SM 36:1;O3

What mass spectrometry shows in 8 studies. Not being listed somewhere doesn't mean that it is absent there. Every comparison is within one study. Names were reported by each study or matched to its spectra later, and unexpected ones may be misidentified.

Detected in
- liver (Mus musculus) — 2 studies
- superior frontal grey matter (Homo sapiens) — 1 study
- superior frontal white matter (Homo sapiens) — 1 study
- superior parietal grey matter (Homo sapiens) — 1 study
- superior parietal white matter (Homo sapiens) — 1 study
- aortic valve (Homo sapiens) — 1 study
- blood (Homo sapiens) — 1 study
- RCC4 cells (Homo sapiens) — 1 study
- ear skin (Mus musculus) — 1 study
- blood plasma (Mus musculus) — 1 study
- lung (Mus musculus) — 1 study
- brain (Mus musculus) — 1 study

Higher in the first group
- fibrotic vs mildly diseased section, in tricuspid aortic valve tissue from female patients with fibro-calcific aortic valve disease: 3.4× (n=6)
- calcific vs mildly diseased section, in tricuspid aortic valve tissue from female patients with fibro-calcific aortic valve disease: 3.6× (n=6)